A0A0D9SA63 Large ribosomal subunit protein uL29 in Chlorocebus sabaeus

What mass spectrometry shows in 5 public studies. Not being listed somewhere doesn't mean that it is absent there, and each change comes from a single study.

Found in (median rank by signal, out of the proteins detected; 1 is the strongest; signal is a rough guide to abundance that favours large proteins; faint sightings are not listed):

- COS-7 cells	#190 of 7900 (1 study)
- Vero E6 cells (Chlorocebus sabaeus with Severe acute respiratory syndrome coronavirus 2)	#670 of 4300 (4 studies, 300 to 2800)
- Vero E6 cells	#2900 of 6100 (1 study)